## Saccharomyces cerevisiae RPS17A, Small ribosomal subunit protein eS17A

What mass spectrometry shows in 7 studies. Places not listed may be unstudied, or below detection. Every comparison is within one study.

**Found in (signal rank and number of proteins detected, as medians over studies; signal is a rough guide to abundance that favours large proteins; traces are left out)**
- yeast bread (Triticum aestivum with Saccharomyces cerevisiae); #140 of 1400 (1 study)

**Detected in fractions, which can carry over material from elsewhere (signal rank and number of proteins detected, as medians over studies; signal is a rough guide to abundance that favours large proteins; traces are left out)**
- cultured cells, carbonate-washed membranes; #42 of 2900 (1 study)
- cultured cells, crude membranes; #49 of 3500 (1 study)
- cultured cells, chromatin; #170 of 4000 (1 study)
- cultured cells, ER membranes, Rtn1 immunoisolation; #130 of 2300 (1 study)
- cultured cells, ER membranes, Elo3 immunoisolation; #150 of 2100 (1 study)

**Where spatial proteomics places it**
- ribosome; yeast cells

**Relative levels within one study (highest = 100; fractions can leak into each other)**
- fractions of cultured cells: carbonate-washed membranes 100, crude membranes 92, whole 53, ER membranes, Rtn1 immunoisolation 34

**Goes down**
- nitrogen limitation (C/N 30) vs carbon limitation, in Saccharomyces cerevisiae chemostat cultures at dilution rate 0.2 per hour: 1.6x (n=2)
- nitrogen limitation (C/N 50) vs carbon limitation, in Saccharomyces cerevisiae chemostat cultures at dilution rate 0.2 per hour: 1.9x (n=2)

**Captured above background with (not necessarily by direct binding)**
- Prp43-TAP pull-down vs untagged control pull-down, in TAP pull-downs from Saccharomyces cerevisiae BY4741 cells grown in YPD: 23x (n=4)